Transmembrane protein 14C (TMEM14C) in Bos taurus

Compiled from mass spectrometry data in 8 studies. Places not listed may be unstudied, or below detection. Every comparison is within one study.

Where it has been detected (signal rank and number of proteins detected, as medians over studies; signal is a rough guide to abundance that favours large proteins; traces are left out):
- liver	#380 of 720 (1 study)
- blastocyst	#820 of 2200 (2 studies, 270 to 1400)
- sperm	#710 of 1600 (2 studies, 500 to 930)
- embryo	#1100 of 1700 (1 study)
- 4-6 cell embryo	#1100 of 1600 (1 study)
- kidney	#3200 of 5200 (1 study)

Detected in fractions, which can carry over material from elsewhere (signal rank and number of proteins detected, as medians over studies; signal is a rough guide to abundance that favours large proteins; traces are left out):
- heart, mitochondria	#380 of 3500 (1 study)